**Flavobacterium johnsoniae Anaerobic ribonucleoside-triphosphate reductase (Fjoh_4058) [A5FCK4]**

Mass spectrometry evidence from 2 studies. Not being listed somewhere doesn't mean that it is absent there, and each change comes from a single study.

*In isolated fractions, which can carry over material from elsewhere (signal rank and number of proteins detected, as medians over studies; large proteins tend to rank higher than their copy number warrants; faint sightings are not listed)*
  cultured cells, membranes | rank 140 of 1800 (1 study)
  cultured cells, soluble fraction | rank 220 of 2400 (1 study)
  cultured cells, outer membrane | rank 480 of 1800 (1 study)